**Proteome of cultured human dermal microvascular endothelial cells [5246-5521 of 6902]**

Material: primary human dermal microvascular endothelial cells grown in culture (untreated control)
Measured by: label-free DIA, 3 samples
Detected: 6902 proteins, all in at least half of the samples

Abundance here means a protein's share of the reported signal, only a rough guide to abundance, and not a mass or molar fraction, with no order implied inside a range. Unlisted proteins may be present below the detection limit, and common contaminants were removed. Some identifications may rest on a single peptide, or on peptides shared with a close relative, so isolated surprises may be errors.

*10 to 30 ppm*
Symbol,Description
ACADS,"Short-chain specific acyl-CoA dehydrogenase, mitochondrial"
ACBD6,Acyl-CoA-binding domain-containing protein 6
ACSF2,"Medium-chain acyl-CoA ligase ACSF2, mitochondrial"
AGPAT2,1-acyl-sn-glycerol-3-phosphate acyltransferase beta
ALKBH4,Alpha-ketoglutarate-dependent dioxygenase alkB homolog 4
AMBRA1,Activating molecule in BECN1-regulated autophagy protein 1
ANKRD39,Ankyrin repeat domain-containing protein 39
APIP,Methylthioribulose-1-phosphate dehydratase
APLP2,Amyloid beta precursor like protein 2
APOOL,MICOS complex subunit MIC27
ARF1,ADP-ribosylation factor 1
ARFIP2,Arfaptin-2
ARID4B,AT-rich interactive domain-containing protein 4B
ARMC8,Armadillo repeat-containing protein 8
ASAP2,"Arf-GAP with SH3 domain, ANK repeat and PH domain-containing protein 2"
ASPM,Abnormal spindle-like microcephaly-associated protein
ATG13,Autophagy-related protein 13
ATG2B,Autophagy-related protein 2 homolog B
ATP2B1,Plasma membrane calcium-transporting ATPase 1
ATP8B1,Phospholipid-transporting ATPase IC
ATPAF2,ATP synthase mitochondrial F1 complex assembly factor 2
B4GALT5,"Beta-1,4-galactosyltransferase 5"
B4GALT6,"Beta-1,4-galactosyltransferase 6"
B4GALT7,"Beta-1,4-galactosyltransferase 7"
BCR,Breakpoint cluster region protein
BHLHE40,Class E basic helix-loop-helix protein 40
BORCS8,BLOC-1-related complex subunit 8
BRAP,BRCA1-associated protein
BRD1,Bromodomain-containing protein 1
BSCL2,Seipin
BSDC1,BSD domain-containing protein 1
C1orf174,UPF0688 protein C1orf174
C1orf52,UPF0690 protein C1orf52
CAB39L,Calcium-binding protein 39-like
CADM2,Cell adhesion molecule 2
CADM4,Cell adhesion molecule 4
CAMK4,Calcium/calmodulin-dependent protein kinase type IV
CANT1,Soluble calcium-activated nucleotidase 1
CARNMT1,Carnosine N-methyltransferase
CCDC102A,Coiled-coil domain-containing protein 102A
CCDC127,Coiled-coil domain-containing protein 127
CCDC25,Coiled-coil domain-containing protein 25
CCND1,G1/S-specific cyclin-D1
CCNL1,Cyclin-L1
CD58,Lymphocyte function-associated antigen 3
CDC25C,M-phase inducer phosphatase 3
CDR2L,Cerebellar degeneration-related protein 2-like
CENPA,Histone H3-like centromeric protein A
CEP135,Centrosomal protein of 135 kDa
CEP97,Centrosomal protein of 97 kDa
CERS4,Ceramide synthase 4
CHKB,Choline/ethanolamine kinase
CHUK,Inhibitor of nuclear factor kappa-B kinase subunit alpha
CKAP2,Cytoskeleton-associated protein 2
CLCN3,H(+)/Cl(-) exchange transporter 3
CLCN5,H(+)/Cl(-) exchange transporter 5
CLN3,Battenin
CLN5,Bis(monoacylglycero)phosphate synthase CLN5
CLSTN1,Calsyntenin-1
CMIP,C-Maf-inducing protein
COA4,"Cytochrome c oxidase assembly factor 4 homolog, mitochondrial"
COMMD8,COMM domain-containing protein 8
COQ6,"Ubiquinone biosynthesis monooxygenase COQ6, mitochondrial"
COQ8B,"Atypical kinase COQ8B, mitochondrial"
COX7B,"Cytochrome c oxidase subunit 7B, mitochondrial"
CRTC1,CREB-regulated transcription coactivator 1
CST3,Cystatin-C
CYP27A1,"Sterol 26-hydroxylase, mitochondrial"
DAB2,Disabled homolog 2
DAGLB,Diacylglycerol lipase-beta
DCAF11,DDB1- and CUL4-associated factor 11
DCP1A,mRNA-decapping enzyme 1A
DDX59,Probable ATP-dependent RNA helicase DDX59
DGKE,Diacylglycerol kinase epsilon
DHX40,Probable ATP-dependent RNA helicase DHX40
DNLZ,DNL-type zinc finger protein
DOCK5,Dedicator of cytokinesis protein 5
DOP1B,Protein DOP1B
DPH7,Diphthine methyltransferase
DSN1,Kinetochore-associated protein DSN1 homolog
DUS3L,tRNA-dihydrouridine(47) synthase [NAD(P)(+)]-like
ECSIT,"Evolutionarily conserved signaling intermediate in Toll pathway, mitochondrial"
EMC10,ER membrane protein complex subunit 10
ENTPD6,Ectonucleoside triphosphate diphosphohydrolase 6
EP300,Histone acetyltransferase p300
EPG5,Ectopic P granules protein 5 homolog
EPN3,Epsin-3
ERBB2,Receptor tyrosine-protein kinase erbB-2
ERCC6,"ERCC excision repair 6, chromatin remodeling factor"
ERI1,3'-5' exoribonuclease 1
ERO1B,ERO1-like protein beta
ETS1,Protein C-ets-1
EVI5,Ecotropic viral integration site 5 protein homolog
EXD2,Exonuclease 3'-5' domain-containing protein 2
EYA3,Protein phosphatase EYA3
FAM117A,Protein FAM117A
FAM133B,Protein FAM133B
FAM199X,Protein FAM199X
FAM32A,Protein FAM32A
FANCA,Fanconi anemia group A protein
FANCG,Fanconi anemia group G protein
FASTKD1,"FAST kinase domain-containing protein 1, mitochondrial"
FBRSL1,Fibrosin-1-like protein
FBXO28,F-box only protein 28
FCHSD1,F-BAR and double SH3 domains protein 1
FGD6,"FYVE, RhoGEF and PH domain-containing protein 6"
FHOD3,FH1/FH2 domain-containing protein 3
FIBP,Acidic fibroblast growth factor intracellular-binding protein
FLVCR1,Choline/ethanolamine transporter FLVCR1
FOXJ3,Forkhead box protein J3
FSAF1,40S small subunit processome assembly factor 1
GAA,Lysosomal alpha-glucosidase
GALNT14,Polypeptide N-acetylgalactosaminyltransferase 14
GALT,Galactose-1-phosphate uridylyltransferase
GEMIN7,Gem-associated protein 7
GIGYF1,GRB10-interacting GYF protein 1
GLUL,Glutamine synthetase
GOLM2,Protein GOLM2
GON7,EKC/KEOPS complex subunit GON7
GPSM1,G-protein-signaling modulator 1
GTF2H5,General transcription factor IIH subunit 5
GTF2IRD2B,General transcription factor II-I repeat domain-containing protein 2B
GTPBP2,GTP-binding protein 2
GXYLT1,Glucoside xylosyltransferase 1
HAUS6,HAUS augmin-like complex subunit 6
HDGFL3,Hepatoma-derived growth factor-related protein 3
HELB,DNA helicase B
HMG20A,High mobility group protein 20A
HMMR,Hyaluronan mediated motility receptor
HOXB4,Homeobox protein Hox-B4
HPS5,BLOC-2 complex member HPS5
HSPA12A,Heat shock 70 kDa protein 12A
HSPBAP1,HSPB1-associated protein 1
IL6,Interleukin-6
INO80E,INO80 complex subunit E
INPP1,Inositol polyphosphate 1-phosphatase
INTS15,Integrator complex subunit 15
INTS6L,Integrator complex subunit 6-like
IRAK4,Interleukin-1 receptor-associated kinase 4
ITPR1,"Inositol 1,4,5-trisphosphate-gated calcium channel ITPR1"
JADE3,Protein Jade-3
JUNB,Transcription factor JunB
KATNB1,Katanin p80 WD40 repeat-containing subunit B1
KCMF1,E3 ubiquitin-protein ligase KCMF1
KCT2,Keratinocyte-associated transmembrane protein 2
KHDC4,KH homology domain-containing protein 4
KHDRBS3,"KH domain-containing, RNA-binding, signal transduction-associated protein 3"
KIF13A,Kinesin-like protein KIF13A
KLHDC3,Kelch domain-containing protein 3
KNL1,Outer kinetochore KNL1 complex subunit KNL1
KPNA4,Importin subunit alpha-3
KSR1,Kinase suppressor of Ras 1
L3MBTL2,Lethal(3)malignant brain tumor-like protein 2
LGR4,Leucine-rich repeat-containing G-protein coupled receptor 4
LIN54,Protein lin-54 homolog
LPIN3,Phosphatidate phosphatase LPIN3
LRSAM1,E3 ubiquitin-protein ligase LRSAM1
LYN,Tyrosine-protein kinase Lyn
MAGI3,"Membrane-associated guanylate kinase, WW and PDZ domain-containing protein 3"
MAP3K15,Mitogen-activated protein kinase kinase kinase 15
MAPKAP1,Target of rapamycin complex 2 subunit MAPKAP1
MAPRE3,Microtubule-associated protein RP/EB family member 3
MCRS1,Microspherule protein 1
METTL2B,tRNA N(3)-cytidine methyltransferase METTL2B
MGRN1,E3 ubiquitin-protein ligase MGRN1
MICU1,"Calcium uptake protein 1, mitochondrial"
MICU2,"Calcium uptake protein 2, mitochondrial"
MIGA1,Mitoguardin 1
MORC3,MORC family CW-type zinc finger protein 3
NAA20,N-alpha-acetyltransferase 20
NABP1,SOSS complex subunit B2
NDUFA11,NADH dehydrogenase [ubiquinone] 1 alpha subcomplex subunit 11
NDUFC1,"NADH dehydrogenase [ubiquinone] 1 subunit C1, mitochondrial"
NECTIN3,Nectin-3
NEPRO,Nucleolus and neural progenitor protein
NPEPL1,Probable aminopeptidase NPEPL1
NPRL3,GATOR1 complex protein NPRL3
NSL1,Kinetochore-associated protein NSL1 homolog
NSMCE1,Non-structural maintenance of chromosomes element 1 homolog
OTUB2,Ubiquitin thioesterase OTUB2
OTUD5,OTU domain-containing protein 5
OXSM,"3-oxoacyl-[acyl-carrier-protein] synthase, mitochondrial"
PAPOLG,Poly(A) polymerase gamma
PCID2,PCI domain-containing protein 2
PDCD4,Programmed cell death protein 4
PDK3,"[Pyruvate dehydrogenase (acetyl-transferring)] kinase isozyme 3, mitochondrial"
PDZD8,PDZ domain-containing protein 8
PEDS1,Plasmanylethanolamine desaturase 1
PIK3CA,"Phosphatidylinositol 4,5-bisphosphate 3-kinase catalytic subunit alpha isoform"
PIP4P2,"Type 2 phosphatidylinositol 4,5-bisphosphate 4-phosphatase"
PLPP2,Phospholipid phosphatase 2
PNPLA2,Patatin-like phospholipase domain-containing protein 2
PNPLA8,Calcium-independent phospholipase A2-gamma
POLR2L,"DNA-directed RNA polymerases I, II, and III subunit RPABC5"
POLR3E,DNA-directed RNA polymerase III subunit RPC5
PPP1R12C,Protein phosphatase 1 regulatory subunit 12C
PPP1R3D,Protein phosphatase 1 regulatory subunit 3D
PPP2R3A,Serine/threonine-protein phosphatase 2A regulatory subunit B'' subunit alpha
PPT2,Lysosomal thioesterase PPT2
PRPF18,Pre-mRNA-splicing factor 18
PRXL2C,Peroxiredoxin-like 2C
PTGR2,Prostaglandin reductase 2
PTPRK,Receptor-type tyrosine-protein phosphatase kappa
PUM2,Pumilio homolog 2
PXMP4,Peroxisomal membrane protein 4
R3HCC1,R3H and coiled-coil domain-containing protein 1
RAB43,Ras-related protein Rab-43
RAD17,Cell cycle checkpoint protein RAD17
RANGRF,Ran guanine nucleotide release factor
RAP1A,Ras-related protein Rap-1A
REPIN1,DNA-binding protein REPIN1
RING1,E3 ubiquitin-protein ligase RING1
RNF126,E3 ubiquitin-protein ligase RNF126
RSRC2,Arginine/serine-rich coiled-coil protein 2
SACS,Sacsin
SCFD2,Sec1 family domain-containing protein 2
SCML2,Sex comb on midleg-like protein 2
SDR39U1,Epimerase family protein SDR39U1
SERINC3,Serine incorporator 3
SHARPIN,Sharpin
SIGMAR1,Sigma non-opioid intracellular receptor 1
SIN3B,Paired amphipathic helix protein Sin3b
SIPA1,Signal-induced proliferation-associated protein 1
SLC20A1,Sodium-dependent phosphate transporter 1
SLC25A10,Mitochondrial dicarboxylate carrier
SLC25A46,Mitochondrial outer membrane protein SLC25A46
SLC33A1,Acetyl-coenzyme A transporter 1
SLC67A1,Solute carrier family 67 member A1
SMC5,Structural maintenance of chromosomes protein 5
SNF8,Vacuolar-sorting protein SNF8
SNX21,Sorting nexin-21
SNX29,Sorting nexin-29
SOS1,Son of sevenless homolog 1
SPHK2,Sphingosine kinase 2
SPPL2B,Signal peptide peptidase-like 2B
STX16,Syntaxin-16
TBC1D20,TBC1 domain family member 20
TDP1,Tyrosyl-DNA phosphodiesterase 1
TFDP1,Transcription factor Dp-1
THAP12,52 kDa repressor of the inhibitor of the protein kinase
THEM6,Protein THEM6
TIMP1,Metalloproteinase inhibitor 1
TMEM19,Transmembrane protein 19
TMEM59,Transmembrane protein 59
TRAF6,TNF receptor-associated factor 6
TRAPPC11,Trafficking protein particle complex subunit 11
TRIM24,Transcription intermediary factor 1-alpha
TRIM56,E3 ubiquitin-protein ligase TRIM56
TRMT61B,"tRNA (adenine(58)-N(1))-methyltransferase, mitochondrial"
TRMU,Mitochondrial tRNA-specific 2-thiouridylase 1
TRPM4,Transient receptor potential cation channel subfamily M member 4
TRPT1,tRNA 2'-phosphotransferase 1
TSPAN14,Tetraspanin-14
TSPYL2,Testis-specific Y-encoded-like protein 2
TTC33,Tetratricopeptide repeat protein 33
TTC39C,Tetratricopeptide repeat protein 39C
TUBB2B,Tubulin beta-2B chain
TUT4,Terminal uridylyltransferase 4
TXNRD2,"Thioredoxin reductase 2, mitochondrial"
UBE2J1,Ubiquitin-conjugating enzyme E2 J1
UBR1,E3 ubiquitin-protein ligase UBR1
UEVLD,Ubiquitin-conjugating enzyme E2 variant 3
USP1,Ubiquitin carboxyl-terminal hydrolase 1
UTP11,Probable U3 small nucleolar RNA-associated protein 11
VANGL1,Vang-like protein 1
VMA21,Vacuolar ATPase assembly integral membrane protein VMA21
VPS37A,Vacuolar protein sorting-associated protein 37A
WDR46,WD repeat-containing protein 46
WDR54,WD repeat-containing protein 54
WDR59,GATOR2 complex protein WDR59
WDR7,WD repeat-containing protein 7
WDR76,WD repeat-containing protein 76
YIPF5,Protein YIPF5
YPEL5,Protein yippee-like 5
ZBTB21,Zinc finger and BTB domain-containing protein 21
ZMIZ2,Zinc finger MIZ domain-containing protein 2